## Caenorhabditis elegans CELE_K03H1.7 Ovule protein

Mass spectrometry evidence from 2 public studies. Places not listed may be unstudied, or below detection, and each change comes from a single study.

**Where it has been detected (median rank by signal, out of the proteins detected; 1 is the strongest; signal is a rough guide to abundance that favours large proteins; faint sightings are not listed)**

young adult  #3500 of 5400 (1 study)

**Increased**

whole adult C. elegans worms; day 5 vs day 1 of adulthood, wild type: 2.6x (n=4)
1-day-old adult Caenorhabditis elegans sek-1 mutant worms; cisplatin (300 ug/ml, 6 h) vs untreated, in sek-1 mutants: 1.6x (n=4)